**Detergent-soluble cellular fraction of human kidney tubulointerstitium (rows 1–496 of 1987)**

Kidney tissue from adolescent and young adult donors was divided into glomeruli and the remaining tubulointerstitium, which is mostly renal tubules with some interstitium and vessels. Proteins released by a Triton X-100 buffer and then by an alkaline detergent buffer were pooled to make this cellular fraction. The insoluble, matrix-enriched material was kept separately.

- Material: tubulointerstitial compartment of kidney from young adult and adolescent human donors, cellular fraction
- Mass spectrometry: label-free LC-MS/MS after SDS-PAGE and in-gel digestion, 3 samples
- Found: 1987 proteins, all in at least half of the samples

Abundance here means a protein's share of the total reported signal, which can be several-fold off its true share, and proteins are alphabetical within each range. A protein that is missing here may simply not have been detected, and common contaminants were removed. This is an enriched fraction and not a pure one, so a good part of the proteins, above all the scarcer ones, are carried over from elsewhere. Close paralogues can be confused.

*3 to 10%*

| Gene name | Name |
| --- | --- |
| ATP1A1 | Sodium/potassium-transporting ATPase subunit alpha-1 |
| ATP5F1B | ATP synthase F(1) complex subunit beta, mitochondrial |

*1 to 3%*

| Gene | Name |
| --- | --- |
| ACTA2 | Actin, aortic smooth muscle |
| ACTN4 | Alpha-actinin-4 |
| ATP5F1A | ATP synthase F(1) complex subunit alpha, mitochondrial |
| H4C1 | Histone H4 |
| SLC25A5 | ADP/ATP translocase 2 |
| VDAC1 | Non-selective voltage-gated ion channel VDAC1 |

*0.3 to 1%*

| Gene | Description |
| --- | --- |
| ACAT1 | Acetyl-CoA acetyltransferase, mitochondrial |
| ACO2 | Aconitate hydratase, mitochondrial |
| AIFM1 | Apoptosis-inducing factor 1, mitochondrial |
| ALB | Albumin |
| ALDH2 | Aldehyde dehydrogenase, mitochondrial |
| ALDH6A1 | Methylmalonate-semialdehyde/malonate-semialdehyde dehydrogenase [acylating], mitochondrial |
| ANPEP | aminopeptidase |
| ANXA2 | Annexin A2 |
| ATP1B1 | Sodium/potassium-transporting ATPase subunit beta-1 |
| ATP5C1 | ATP synthase subunit gamma |
| ATP5PB | ATP synthase peripheral stalk subunit b, mitochondrial |
| ATP5PO | ATP synthase peripheral stalk subunit OSCP, mitochondrial |
| CANX | Calnexin |
| CLTC | Clathrin heavy chain |
| COL18A1 | collagen, type XVIII, alpha 1, isoform CRA_d |
| COL4A1 | Collagen alpha-1(IV) chain |
| COL4A2 | Collagen alpha-2(IV) chain |
| COX2 | Cytochrome c oxidase subunit 2 |
| COX4I1 | Cytochrome c oxidase subunit 4 isoform 1, mitochondrial |
| GLUD1 | Glutamate dehydrogenase 1, mitochondrial |
| GPX3 | Glutathione peroxidase 3 |
| H2AC25 | Histone H2A type 3 |
| H2BC18 | Histone H2B type 2-F |
| HADHA | Trifunctional enzyme subunit alpha, mitochondrial |
| HADHB | Trifunctional enzyme subunit beta, mitochondrial |
| HSD11B2 | 11-beta-hydroxysteroid dehydrogenase type 2 |
| HSP90B1 | Endoplasmin |
| HSPA5 | Endoplasmic reticulum chaperone BiP |
| HSPA9 | cDNA FLJ51907, highly similar to Stress-70 protein, mitochondrial |
| HSPD1 | 60 kDa heat shock protein, mitochondrial |
| HSPG2 | Heparan sulfate proteoglycan 2 (Perlecan), isoform CRA_b |
| IMMT | MICOS complex subunit MIC60 |
| ITGB1 | Integrin beta-1 |
| LMNA | Prelamin-A/C |
| LRP2 | Low-density lipoprotein receptor-related protein 2 |
| MAOB | Amine oxidase [flavin-containing] B |
| MDH2 | malate dehydrogenase |
| MME | Neprilysin |
| MSN | Moesin |
| MYH9 | Myosin-9 |
| NDUFS1 | NADH-ubiquinone oxidoreductase 75 kDa subunit, mitochondrial |
| NNT | NAD(P) transhydrogenase, mitochondrial |
| PCYOX1 | Prenylcysteine oxidase 1 |
| PDIA3 | Protein disulfide-isomerase A3 |
| PHB | epididymis luminal protein 215 |
| PHB2 | Prohibitin-2 |
| PODXL | Podocalyxin |
| RPN1 | Dolichyl-diphosphooligosaccharide--protein glycosyltransferase subunit 1 |
| SDHA | Succinate dehydrogenase [ubiquinone] flavoprotein subunit, mitochondrial |
| SLC25A3 | cDNA FLJ90278 fis, clone NT2RP1000325, highly similar to Phosphate carrier protein, mitochondrialprecursor |
| SLC25A6 | ADP/ATP translocase 3 |
| SPTAN1 | Spectrin alpha chain, non-erythrocytic 1 |
| SPTBN1 | Spectrin beta chain, non-erythrocytic 1 |
| TUBA1C | tubulin alpha chain |
| TUBB | Tubulin beta chain |
| UGT2B7 | UDP-glucuronosyltransferase 2B7 |
| UQCRC1 | Cytochrome b-c1 complex subunit 1, mitochondrial |
| UQCRC2 | Cytochrome b-c1 complex subunit 2, mitochondrial |
| VDAC2 | Voltage-dependent anion-selective channel protein 2 |
| VIM | Vimentin |

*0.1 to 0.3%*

| Gene | Name |
| --- | --- |
| ACAA2 | 3-ketoacyl-CoA thiolase, mitochondrial |
| ACADM | Acyl-Coenzyme A dehydrogenase, C-4 to C-12 straight chain, isoform CRA_a |
| ACADVL | Very long-chain specific acyl-CoA dehydrogenase, mitochondrial |
| ACSL1 | cDNA FLJ76467, highly similar to Homo sapiens acyl-CoA synthetase long-chain family member 1 (ACSL1), mRNA |
| ACSM2B | cDNA FLJ76695, highly similar to Homo sapiens acyl-CoA synthetase medium-chain family member 2 (ACSM2), nuclear gene encoding mitochondrial protein, mRNA |
| AFG3L2 | Mitochondrial inner membrane m-AAA protease component AFG3L2 |
| ALDH3A2 | Aldehyde dehydrogenase family 3 member A2 |
| ALDH4A1 | Delta-1-pyrroline-5-carboxylate dehydrogenase, mitochondrial |
| ALDH7A1 | Alpha-aminoadipic semialdehyde dehydrogenase |
| ALDOB | Fructose-bisphosphate aldolase B |
| ANXA4 | Annexin A4 |
| ANXA6 | Annexin A6 |
| APMAP | Adipocyte plasma membrane-associated protein |
| APOE | Apolipoprotein E |
| ASAH1 | N-acylsphingosine amidohydrolase (acid ceramidase) 1, isoform CRA_c |
| ASS1 | Argininosuccinate synthase |
| ATP2A2 | Sarcoplasmic/endoplasmic reticulum calcium ATPase 2 |
| ATP5J2-PTCD1 | ATP5J2-PTCD1 readthrough |
| ATP5ME | ATP synthase F(0) complex subunit e, mitochondrial |
| ATP5MG | ATP synthase F(0) complex subunit g, mitochondrial |
| ATP5PD | ATP synthase peripheral stalk subunit d, mitochondrial |
| ATP6V1A | V-type proton ATPase catalytic subunit A |
| BDH1 | D-beta-hydroxybutyrate dehydrogenase, mitochondrial |
| BHMT | cDNA, FLJ96222, highly similar to Homo sapiens betaine-homocysteine methyltransferase (BHMT), mRNA |
| CAT | Catalase |
| CKAP4 | Cytoskeleton-associated protein 4 |
| COL12A1 | Collagen alpha-1(XII) chain |
| COL3A1 | Collagen alpha-1(III) chain |
| COX5A | Cytochrome c oxidase subunit 5A, mitochondrial |
| COX6C | Cytochrome c oxidase subunit 6C |
| COX7A2 | Cytochrome c oxidase subunit 7A2, mitochondrial |
| CPT1A | cDNA, FLJ95058, highly similar to Homo sapiens carnitine palmitoyltransferase 1A (liver) (CPT1A),nuclear gene encoding mitochondrial protein, mRNA |
| CRYZ | Quinone oxidoreductase |
| CS | Citrate synthase, mitochondrial |
| CTNNA1 | Catenin alpha-1 |
| CTSD | Cathepsin D |
| CUBN | Cubilin |
| CYB5A | Cytochrome b5 |
| CYB5R1 | NADH-cytochrome b5 reductase 1 |
| CYB5R3 | NADH-cytochrome b5 reductase |
| CYC1 | Uncharacterized protein |
| DDOST | Dolichyl-diphosphooligosaccharide--protein glycosyltransferase 48 kDa subunit |
| DECR1 | 2,4-dienoyl-CoA reductase [(3E)-enoyl-CoA-producing], mitochondrial |
| DHRS7 | Dehydrogenase/reductase SDR family member 7 |
| DLD | Dihydrolipoyl dehydrogenase |
| DLST | Dihydrolipoyllysine-residue succinyltransferase component of 2-oxoglutarate dehydrogenase complex, mitochondrial |
| DPEP1 | dipeptidase |
| DPP4 | Dipeptidyl peptidase 4 |
| DSP | Desmoplakin |
| DYSF | Dysferlin |
| ECH1 | Delta(3,5)-Delta(2,4)-dienoyl-CoA isomerase, mitochondrial |
| ECHS1 | Enoyl-CoA hydratase, mitochondrial |
| EHHADH | Peroxisomal bifunctional enzyme |
| ENO1 | Alpha-enolase |
| ENPEP | aminopeptidase |
| EPHX1 | Epoxide hydrolase 1 |
| ERLIN2 | Erlin-2 |
| ETFDH | Electron transfer flavoprotein ubiquinone oxidoreductase |
| EZR | Ezrin |
| FH | Fumarate hydratase, mitochondrial |
| GANAB | Neutral alpha-glucosidase AB |
| GAPDH | Glyceraldehyde-3-phosphate dehydrogenase |
| GATM | Glycine amidinotransferase (L-arginine:glycine amidinotransferase), isoform CRA_a |
| GGT1 | Glutathione hydrolase 1 proenzyme |
| GNAI2 | Guanine nucleotide-binding protein G(i) subunit alpha-2 |
| GNB2 | Guanine nucleotide-binding protein G(I)/G(S)/G(T) subunit beta-2 |
| GOT2 | aspartate aminotransferase |
| GSTA1 | Glutathione S-transferase A1 |
| H1-0 | Histone H1.0 |
| H2AZ2 | Histone H2A.V |
| H3-3A | Histone H3.3 |
| HBB | Hemoglobin subunit beta |
| HIST1H1E | Histone cluster 1, H1e |
| HLA-A | HLA class I histocompatibility antigen, A alpha chain |
| HLA-C | HLA class I histocompatibility antigen, C alpha chain |
| HLA-DRA | HLA class II histocompatibility antigen, DR alpha chain |
| HLA-DRB1 | HLA class II histocompatibility antigen, DRB1 beta chain |
| HSD17B12 | Very-long-chain 3-oxoacyl-CoA reductase |
| HSD17B4 | cDNA, FLJ92803, highly similar to Homo sapiens hydroxysteroid (17-beta) dehydrogenase 4 (HSD17B4), mRNA |
| HSP90AA1 | Heat shock protein HSP 90-alpha |
| HSPA1B | Heat shock 70 kDa protein 1B |
| HSPA8 | Heat shock cognate 71 kDa protein |
| HSPB1 | Heat shock protein beta-1 |
| ITGA1 | Integrin alpha-1 |
| ITGA3 | Integrin alpha-3 |
| ITGAV | ITGAV protein |
| JUP | Junction plakoglobin |
| LDHB | L-lactate dehydrogenase B chain |
| LMNB2 | Lamin-B2 |
| LRPPRC | Leucine-rich PPR motif-containing protein, mitochondrial |
| MAOA | Amine oxidase [flavin-containing] A |
| MGST3 | Glutathione S-transferase 3, mitochondrial |
| MTARC2 | Mitochondrial amidoxime reducing component 2 |
| MTCH2 | Mitochondrial carrier homolog 2 |
| MYH10 | Myosin-10 |
| MYL12B | Myosin regulatory light chain 12B |
| MYL6 | Myosin light polypeptide 6 |
| MYOF | Myoferlin |
| NDUFA10 | NADH dehydrogenase [ubiquinone] 1 alpha subcomplex subunit 10, mitochondrial |
| NDUFA13 | NADH dehydrogenase [ubiquinone] 1 alpha subcomplex subunit 13 |
| NDUFA4 | Cytochrome c oxidase subunit NDUFA4 |
| NDUFA9 | Similar to NADH dehydrogenase (Ubiquinone) 1 alpha subcomplex, 9 (39kD) |
| NDUFB10 | NADH dehydrogenase [ubiquinone] 1 beta subcomplex subunit 10 |
| NDUFS2 | NADH dehydrogenase [ubiquinone] iron-sulfur protein 2, mitochondrial |
| NDUFS3 | NADH dehydrogenase [ubiquinone] iron-sulfur protein 3, mitochondrial |
| NDUFV1 | NADH dehydrogenase [ubiquinone] flavoprotein 1, mitochondrial |
| OGDH | 2-oxoglutarate dehydrogenase complex component E1 |
| P4HB | Protein disulfide-isomerase |
| PCCB | Propionyl-CoA carboxylase beta chain, mitochondrial |
| PDHB | Pyruvate dehydrogenase E1 component subunit beta, mitochondrial |
| PDIA6 | Protein disulfide-isomerase A6 |
| PLEC | Plectin |
| PPIB | peptidyl-prolyl cis-trans isomerase |
| PRDX1 | Peroxiredoxin-1 |
| PRDX3 | Thioredoxin-dependent peroxide reductase, mitochondrial |
| RAP1B | Ras-related protein Rap-1b |
| RPN2 | Dolichyl-diphosphooligosaccharide--protein glycosyltransferase subunit 2 |
| RTN4 | Reticulon-4 |
| SDHB | Succinate dehydrogenase [ubiquinone] iron-sulfur subunit, mitochondrial |
| SFXN1 | Sideroflexin-1 |
| SLC25A1 | plasma membrane citrate carrier |
| SLC25A11 | Mitochondrial 2-oxoglutarate/malate carrier protein |
| SLC25A4 | ADP/ATP translocase 1 |
| SLC3A2 | 4F2 cell-surface antigen heavy chain |
| SLC44A2 | choline transporter-like protein 2 isoform 2 |
| SOD2 | superoxide dismutase |
| SQOR | Sulfide:quinone oxidoreductase, mitochondrial |
| SUCLG2 | Succinate--CoA ligase [GDP-forming] subunit beta, mitochondrial |
| SUN2 | SUN domain-containing protein 2 |
| TLN1 | Talin-1 |
| TMT1A | methyltransferase-like protein 7A |
| TPI1 | Triosephosphate isomerase |
| UGT1A6 | UDP-glucuronosyltransferase 1A6 |
| UGT1A9 | UDP-glucuronosyltransferase 1A9 |
| UMOD | Uromodulin |
| UQCRB | Cytochrome b-c1 complex subunit 7 |
| UQCRFS1 | Cytochrome b-c1 complex subunit Rieske, mitochondrial |
| VCL | Vinculin |
| VDAC3 | Non-selective voltage-gated ion channel VDAC3 |
| XRCC6 | X-ray repair cross-complementing protein 6 |

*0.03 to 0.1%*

| Gene | Name |
| --- | --- |
| A0A087WTA8 | Collagen alpha-2(I) chain |
| A0A087WUC6 | Signal peptidase complex subunit 2 |
| ABAT | 4-aminobutyrate aminotransferase, mitochondrial |
| ABHD14A-ACY1 | ABHD14A-ACY1 readthrough |
| ACAA1 | 3-ketoacyl-CoA thiolase, peroxisomal |
| ACADS | Short-chain specific acyl-CoA dehydrogenase, mitochondrial |
| ACADSB | Short/branched chain specific acyl-CoA dehydrogenase, mitochondrial |
| ACE | Angiotensin-converting enzyme |
| ACOT9 | Acyl-coenzyme A thioesterase 9, mitochondrial |
| ACTN1 | Alpha-actinin-1 |
| ADAM10 | Disintegrin and metalloproteinase domain-containing protein 10 |
| AGK | Acylglycerol kinase, mitochondrial |
| AGMAT | Guanidino acid hydrolase, mitochondrial |
| AGRN | Agrin |
| AK2 | Adenylate kinase 2, mitochondrial |
| AK3 | GTP:AMP phosphotransferase AK3, mitochondrial |
| AK4 | Adenylate kinase 4, mitochondrial |
| AKR1A1 | Aldo-keto reductase family 1 member A1 |
| ALDH1A1 | Epididymis luminal protein 9 |
| ALDH9A1 | cDNA FLJ55534, highly similar to 4-trimethylaminobutyraldehyde dehydrogenase |
| ALDOA | Fructose-bisphosphate aldolase A |
| ANO6 | Anoctamin-6 |
| ANXA11 | Annexin A11 |
| ANXA5 | Annexin A5 |
| AP2A1 | AP-2 complex subunit alpha-1 |
| AP2B1 | AP complex subunit beta |
| APOA1 | Apolipoprotein A-I |
| APOD | apolipoprotein D |
| APOO | MICOS complex subunit MIC26 |
| APOOL | MICOS complex subunit MIC27 |
| AQP1 | cDNA FLJ51915, highly similar to Aquaporin-1 |
| ARF3 | ADP-ribosylation factor 3 |
| ARF4 | ADP-ribosylation factor 4 |
| ARL6IP5 | PRA1 family protein |
| ARPC3 | Actin-related protein 2/3 complex subunit 3 |
| ATL3 | Atlastin-3 |
| ATP2B4 | Plasma membrane calcium-transporting ATPase 4 |
| ATP5F1D | ATP synthase F(1) complex subunit delta, mitochondrial |
| ATP5MK | ATP synthase F(0) complex subunit k, mitochondrial |
| ATP6V0D1 | V-type proton ATPase subunit |
| ATP6V1B2 | V-type proton ATPase subunit B, brain isoform |
| ATP6V1E1 | V-type proton ATPase subunit E 1 |
| B2M | Beta-2-microglobulin |
| B4DLN1 | cDNA FLJ60124, highly similar to Mitochondrial dicarboxylate carrier |
| BLOC1S5-TXNDC5 | TXNDC5 protein |
| BSG | cDNA FLJ61188, highly similar to Basigin |
| C14orf2 | Chromosome 14 open reading frame 2 |
| C9JIZ6 | Prosaposin |
| CA12 | Carbonic anhydrase 12 |
| CA2 | Carbonic anhydrase 2 |
| CALB1 | Calbindin |
| CALM2 | cDNA, FLJ96792, highly similar to Homo sapiens calmodulin 2 (phosphorylase kinase, delta) (CALM2), mRNA |
| CAPN1 | Calpain-1 catalytic subunit |
| CCDC47 | PAT complex subunit CCDC47 |
| CD151 | tetraspanin |
| CD47 | Leukocyte surface antigen CD47 |
| CD59 | CD59 glycoprotein |
| CD81 | tetraspanin |
| CD9 | tetraspanin |
| CDC42 | Cell division control protein 42 homolog |
| CDH16 | Cadherin-16 |
| CHCHD3 | MICOS complex subunit MIC19 |
| CHDH | Choline dehydrogenase, mitochondrial |
| CISD1 | CDGSH iron-sulfur domain-containing protein 1 |
| CNDP2 | cDNA FLJ54170, highly similar to Cytosolic nonspecific dipeptidase |
| COL1A1 | Collagen alpha-1(I) chain |
| COL6A3 | Collagen alpha-3(VI) chain |
| COMT | Catechol O-methyltransferase |
| COPA | Coatomer subunit alpha |
| COX5B | Cytochrome c oxidase subunit 5B, mitochondrial |
| COX6B1 | Cytochrome c oxidase subunit 6B1 |
| CPT2 | Carnitine O-palmitoyltransferase 2, mitochondrial |
| CTNNB1 | Catenin beta-1 |
| CTNND1 | Catenin delta-1 |
| CYCS | cytochrome c |
| CYP4A11 | Cytochrome P450 4A11 |
| DAD1 | Dolichyl-diphosphooligosaccharide--protein glycosyltransferase subunit DAD1 |
| DBT | Lipoamide acyltransferase component of branched-chain alpha-keto acid dehydrogenase complex, mitochondrial |
| DCXR | L-xylulose reductase |
| DDC | dopa decarboxylase (aromatic L-amino acid decarboxylase) |
| DHX9 | ATP-dependent RNA helicase A |
| DLAT | Dihydrolipoyllysine-residue acetyltransferase component of pyruvate dehydrogenase complex, mitochondrial |
| DNAJC11 | cDNA FLJ59729, highly similar to DnaJ homolog subfamily C member 11 |
| E9PR44 | Alpha-crystallin B chain |
| ECI1 | Enoyl-CoA delta isomerase 1, mitochondrial |
| ECI2 | Enoyl-CoA delta isomerase 2, mitochondrial |
| EEF1A1 | elongation factor 1-alpha |
| ENG | Endoglin |
| EPCAM | Epithelial cell adhesion molecule |
| ERAP1 | Endoplasmic reticulum aminopeptidase 1 |
| ERGIC1 | Endoplasmic reticulum-Golgi intermediate compartment protein 1 |
| ERMP1 | Endoplasmic reticulum metallopeptidase 1 |
| ERP29 | Endoplasmic reticulum resident protein 29 |
| ERP44 | Endoplasmic reticulum resident protein 44 |
| ESYT1 | Extended synaptotagmin-1 |
| ETFA | Electron transfer flavoprotein subunit alpha, mitochondrial |
| ETFB | Electron transfer flavoprotein subunit beta |
| FAM162A | Protein FAM162A |
| FBP1 | Fructose-1,6-bisphosphatase 1 |
| FECH | ferrochelatase |
| FLNA | Filamin-A |
| FLOT2 | Flotillin-2 |
| FMO1 | Flavin-containing monooxygenase |
| FN1 | fibronectin 1, isoform CRA_n |
| FTCD | Formimidoyltransferase-cyclodeaminase |
| FXYD2 | Sodium/potassium-transporting ATPase subunit gamma |
| GGT5 | Glutathione hydrolase 5 proenzyme |
| GLG1 | Golgi apparatus protein 1 |
| GLS | Glutaminase kidney isoform, mitochondrial |
| GLYAT | Glycine N-acyltransferase |
| GNAS | Guanine nucleotide-binding protein G(s) subunit alpha isoforms XLas |
| GNB1 | cDNA, FLJ92996, highly similar to Homo sapiens guanine nucleotide binding protein (G protein), beta polypeptide 1 (GNB1), mRNA |
| GOT1 | Aspartate aminotransferase, cytoplasmic |
| GPD1 | Glycerol-3-phosphate dehydrogenase [NAD(+)], cytoplasmic |
| GPD2 | Glycerol-3-phosphate dehydrogenase, mitochondrial |
| GRHPR | Glyoxylate reductase/hydroxypyruvate reductase |
| GSN | cDNA FLJ53698, highly similar to Gelsolin |
| GSTK1 | Glutathione S-transferase kappa 1 |
| GSTP1 | Glutathione S-transferase P |
| H2BC20P | Putative histone H2B type 2-C |
| HACD3 | Very-long-chain (3R)-3-hydroxyacyl-CoA dehydratase 3 |
| HADH | Hydroxyacyl-coenzyme A dehydrogenase, mitochondrial |
| HIBADH | 3-hydroxyisobutyrate dehydrogenase, mitochondrial |
| HIBCH | 3-hydroxyisobutyryl-CoA hydrolase, mitochondrial |
| HLA-B | HLA class I histocompatibility antigen, B alpha chain |
| HMGCS2 | Hydroxymethylglutaryl-CoA synthase, mitochondrial |
| HSD17B10 | 3-hydroxyacyl-CoA dehydrogenase type-2 |
| HSDL2 | Hydroxysteroid dehydrogenase-like protein 2 |
| HSPE1 | 10 kDa heat shock protein, mitochondrial |
| HYOU1 | Hypoxia up-regulated protein 1 |
| IARS2 | cDNA FLJ75180, highly similar to Homo sapiens mitochondrial isoleucine tRNA synthetase, mRNA |
| IDH3A | Isocitrate dehydrogenase |
| IGHM | Uncharacterized protein DKFZp686I15196 |
| ILVBL | 2-hydroxyacyl-CoA lyase 2 |
| ITGA2 | Integrin alpha-2 |
| ITGA6 | Integrin alpha-6 |
| ITGA8 | cDNA FLJ54639, highly similar to Integrin alpha-8 |
| IVD | Isovaleryl-CoA dehydrogenase, mitochondrial |
| KRT18 | Keratin, type I cytoskeletal 18 |
| KRT19 | Keratin, type I cytoskeletal 19 |
| KRT8 | Keratin, type II cytoskeletal 8 |
| LAMA5 | Laminin subunit alpha-5 |
| LAMB2 | Laminin subunit beta-2 |
| LAMP1 | Lysosome-associated membrane glycoprotein 1 |
| LAP3 | Cytosol aminopeptidase |
| LDHA | L-lactate dehydrogenase A chain |
| LEMD2 | LEM domain-containing protein 2 |
| LETM1 | Mitochondrial proton/calcium exchanger protein |
| LGALS1 | Galectin-1 |
| LMAN2 | cDNA FLJ75774, highly similar to Homo sapiens lectin, mannose-binding 2 (LMAN2), mRNA |
| LONP1 | Lon protease homolog |
| LYZ | Lysozyme C |
| MACROH2A1 | Core histone macro-H2A.1 |
| MCCC2 | Methylcrotonoyl-CoA carboxylase beta chain, mitochondrial |
| MDH1 | Malate dehydrogenase, cytoplasmic |
| MGAM | Maltase-glucoamylase |
| MGST1 | Microsomal glutathione S-transferase 1 |
| MLEC | Malectin |
| MOGS | Mannosyl-oligosaccharide glucosidase |
| MPC2 | Mitochondrial pyruvate carrier |
| MTCH1 | MTCH1 protein |
| MTX2 | cDNA, FLJ78817, highly similar to Metaxin-2 |
| MYH11 | Myosin-11 |
| MYO1C | Unconventional myosin-Ic |
| NAPA | Alpha-soluble NSF attachment protein |
| NAPSA | Napsin-A |
| NAT8 | N-acetyltransferase 8 |
| ND4 | NADH-ubiquinone oxidoreductase chain 4 |
| ND5 | NADH-ubiquinone oxidoreductase chain 5 |
| NDUFA11 | NADH dehydrogenase [ubiquinone] 1 alpha subcomplex subunit 11 |
| NDUFA12 | NADH dehydrogenase [ubiquinone] 1 alpha subcomplex subunit 12 |
| NDUFA5 | NADH dehydrogenase [ubiquinone] 1 alpha subcomplex subunit 5 |
| NDUFA8 | NADH dehydrogenase [ubiquinone] 1 alpha subcomplex subunit 8 |
| NDUFB1 | NADH dehydrogenase [ubiquinone] 1 beta subcomplex subunit 1 |
| NDUFB4 | NADH dehydrogenase [ubiquinone] 1 beta subcomplex subunit 4 |
| NDUFB5 | NADH dehydrogenase [ubiquinone] 1 beta subcomplex subunit 5, mitochondrial |
| NDUFB8 | NADH dehydrogenase [ubiquinone] 1 beta subcomplex subunit 8, mitochondrial |
| NDUFB9 | NADH dehydrogenase [ubiquinone] 1 beta subcomplex subunit 9 |
| NDUFC2 | NADH dehydrogenase [ubiquinone] 1 subunit C2 |
| NDUFS5 | NADH dehydrogenase [ubiquinone] iron-sulfur protein 5 |
| NDUFS7 | NADH dehydrogenase [ubiquinone] iron-sulfur protein 7, mitochondrial |
| NDUFS8 | NADH dehydrogenase [ubiquinone] iron-sulfur protein 8, mitochondrial |
| NDUFV2 | NADH dehydrogenase (ubiquinone) flavoprotein 2, 24kDa |
| NES | nestin, isoform CRA_c |
| NHERF2 | Na(+)/H(+) exchange regulatory cofactor NHE-RF2 |
| NID1 | Nidogen-1 |
| NIPSNAP1 | Protein NipSnap homolog 1 |
| NIPSNAP3A | Protein NipSnap homolog 3A |
| NOMO1 | Nodal modulator 1 |
| NONO | cDNA FLJ76817, highly similar to Homo sapiens non-POU domain containing, octamer-binding (NONO), mRNA |
| NPHS1 | Nephrin |
| NPHS2 | Podocin |
| NUP210 | Nuclear pore membrane glycoprotein 210 |
| OCIAD1 | OCIA domain-containing protein 1 |
| OCIAD2 | OCIA domain-containing protein 2 |
| OPA1 | mitochondrial dynamin-like 120 kDa protein |
| PCCA | Propionyl-CoA carboxylase alpha chain, mitochondrial |
| PCK2 | Phosphoenolpyruvate carboxykinase [GTP], mitochondrial |
| PDHA1 | Pyruvate dehydrogenase E1 component subunit alpha, somatic form, mitochondrial |
| PDIA4 | Protein disulfide-isomerase A4 |
| PEBP1 | Phosphatidylethanolamine-binding protein 1 |
| PECAM1 | cDNA FLJ58394, highly similar to Platelet endothelial cell adhesion molecule |
| PGK1 | Phosphoglycerate kinase 1 |
| PGRMC1 | Membrane-associated progesterone receptor component 1 |
| PGRMC2 | Membrane-associated progesterone receptor component 2 |
| PKM | Pyruvate kinase PKM |
| PLGRKT | Plasminogen receptor (KT) |
| PPA2 | Inorganic pyrophosphatase 2, mitochondrial |
| PPIA | Peptidyl-prolyl cis-trans isomerase A |
| PRAF2 | PRA1 family protein 2 |
| PRDX5 | Peroxiredoxin-5, mitochondrial |
| PRDX6 | Peroxiredoxin-6 |
| PRKCSH | cDNA FLJ59211, highly similar to Glucosidase 2 subunit beta |
| PRKDC | DNA-dependent protein kinase catalytic subunit |
| PRODH2 | Hydroxyproline dehydrogenase |
| PRXL2A | Peroxiredoxin-like 2A |
| PTGES2 | Prostaglandin E synthase 2 |
| RAB11B | Ras-related protein Rab-11B |
| RAB14 | Ras-related protein Rab-14 |
| RAB1B | Ras-related protein Rab-1B |
| RAB2A | Ras-related protein Rab-2A |
| RAB33B | Ras-related protein Rab-33B |
| RAB5C | Ras-related protein Rab-5C |
| RAB7A | Ras-related protein Rab-7a |
| RAC1 | Ras-related C3 botulinum toxin substrate 1 |
| RDH11 | Retinol dehydrogenase 11 |
| REEP5 | receptor expression-enhancing protein |
| RIDA | 2-iminobutanoate/2-iminopropanoate deaminase |
| RPS27A | Ubiquitin-40S ribosomal protein S27a |
| RRAS | Ras-related protein R-Ras |
| SACM1L | Phosphatidylinositol-3-phosphatase SAC1 |
| SAMM50 | Sorting and assembly machinery component 50 homolog |
| SCARB2 | Lysosome membrane protein 2 |
| SCCPDH | Saccharopine dehydrogenase-like oxidoreductase |
| SCIN | Scinderin |
| SCP2 | cDNA, FLJ93299, highly similar to Homo sapiens sterol carrier protein 2 (SCP2), mRNA |
| SDHC | SdhC protein |
| SEC11A | Signal peptidase complex catalytic subunit SEC11 |
| SERPINA3 | Alpha-1-antichymotrypsin |
| SERPINH1 | Serpin H1 |
| SFPQ | SFPQ protein |
| SFXN2 | Sideroflexin-2 |
| SFXN3 | Sideroflexin |
| SHMT1 | Serine hydroxymethyltransferase |
| SLC12A1 | Solute carrier family 12 member 1 |
| SLC25A12 | cDNA FLJ12766 fis, clone NT2RP2001520, highly similar to Calcium-binding mitochondrial carrier protein Aralar1 |
| SLC25A20 | Mitochondrial carnitine/acylcarnitine carrier protein |
| SLC27A2 | Long-chain fatty acid transport protein 2 |
| SLC4A4 | Electrogenic sodium bicarbonate cotransporter 1 |
| SLCO2A1 | Solute carrier organic anion transporter family member 2A1 |
| SPCS3 | signal peptidase complex subunit 3 homolog (S. cerevisiae), isoform CRA_a |
| SRPRB | Signal recognition particle receptor subunit beta |
| SSR1 | Translocon-associated protein subunit alpha |
| SSR4 | Translocon-associated protein subunit delta |
| STOM | cDNA FLJ61192, highly similar to Erythrocyte band 7 integral membrane protein |
| STOML2 | Stomatin-like protein 2, mitochondrial |
| STT3A | Dolichyl-diphosphooligosaccharide--protein glycosyltransferase subunit STT3A |
| SUCLA2 | Succinate--CoA ligase [ADP-forming] subunit beta, mitochondrial |
| SUCLG1 | Succinate--CoA ligase [ADP/GDP-forming] subunit alpha, mitochondrial |
| SUN1 | SUN domain-containing protein 1 |
| SURF4 | Surfeit locus protein 4 |
| SYNGR2 | Synaptogyrin-2 |
| SYPL1 | Synaptophysin-like protein 1 |
| TECR | cDNA FLJ10554 fis, clone NT2RP2002385, highly similar to Synaptic glycoprotein SC2 |
| TINAG | Tubulointerstitial nephritis antigen |
| TKFC | Triokinase/FMN cyclase |
| TMED10 | Transmembrane emp24 domain-containing protein 10 |
| TMED4 | Transmembrane emp24 domain-containing protein 4 |
| TMED7 | Transmembrane emp24 domain-containing protein 7 |
| TMED9 | cDNA, FLJ93804, highly similar to Homo sapiens gp25L2 protein (HSGP25L2G), mRNA |
| TMEM109 |  |
| TMEM205 | Transmembrane protein 205 |
| TMEM43 | Transmembrane protein 43 |
| TMX1 | Thioredoxin-related transmembrane protein 1 |
| TMX4 | Thioredoxin-related transmembrane protein 4 |
| TOR1AIP1 | Torsin-1A-interacting protein 1 |
| TPM3 | cDNA, FLJ96568, highly similar to Homo sapiens tropomyosin 3 (TPM3), mRNA |
| TPP1 | cDNA FLJ58558, highly similar to Tripeptidyl-peptidase 1 |
| TSPAN9 | Tetraspanin-9 |
| TUFM | Elongation factor Tu, mitochondrial |
| UGT2A3 | UDP-glucuronosyltransferase 2A3 |
| UNQ5809 | Succinate dehydrogenase [ubiquinone] cytochrome b small subunit |
| UQCR10 | Cytochrome b-c1 complex subunit 9 |
| VAT1 | Synaptic vesicle membrane protein VAT-1 homolog |
| VCP | Transitional endoplasmic reticulum ATPase |
| VTN | Vitronectin |
| XRCC5 | X-ray repair cross-complementing protein 5 |
| YWHAZ | 14-3-3 protein zeta/delta |

The list is led by mitochondrial ATP synthase subunits and the sodium/potassium ATPase, in keeping with the high energy demand of tubular transport. Proximal tubule proteins are prominent, including megalin (LRP2), neprilysin and aminopeptidase N, and so is the distal nephron enzyme 11-beta-hydroxysteroid dehydrogenase type 2.